Ubiquitination sites in human umbilical vein endothelial cells treated with the PIEZO1 activator YODA1 versus mock

YODA1 is a small-molecule agonist of PIEZO1, a mechanosensitive cation channel through which endothelial cells sense the shear stress of flowing blood. It was used as a chemical stand-in for laminar flow, because flow chambers could not yield enough material for ubiquitin profiling. HUVECs were exposed to 3 µM YODA1 or vehicle for 48 hours, and after tryptic digestion, peptides carrying the diglycine remnant that ubiquitin leaves on modified lysines were enriched with an antibody and quantified without labels.

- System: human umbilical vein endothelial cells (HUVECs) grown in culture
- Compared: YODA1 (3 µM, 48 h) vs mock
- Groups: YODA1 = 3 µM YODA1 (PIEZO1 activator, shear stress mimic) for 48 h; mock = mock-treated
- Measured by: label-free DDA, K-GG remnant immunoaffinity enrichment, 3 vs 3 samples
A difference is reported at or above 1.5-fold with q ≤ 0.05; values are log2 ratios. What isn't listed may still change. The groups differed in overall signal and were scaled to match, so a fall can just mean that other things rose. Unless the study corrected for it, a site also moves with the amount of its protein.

Of 751 ubiquitination (GlyGly-modified lysine) sites compared, 1 was higher and none lower in “YODA1” than in “mock”.

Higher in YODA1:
Symbol	Site	Accession	Log2 ratio
RPS27A	K48	P62979	+2.7

The one site that passed the significance test is lysine 48 of ubiquitin itself, which reports the total amount of K48-linked polyubiquitin chains across all substrates, the chain type that classically targets proteins to the proteasome. YODA1 reproduces only part of the endothelial response to flow, because PIEZO1 is one of several mechanosensors.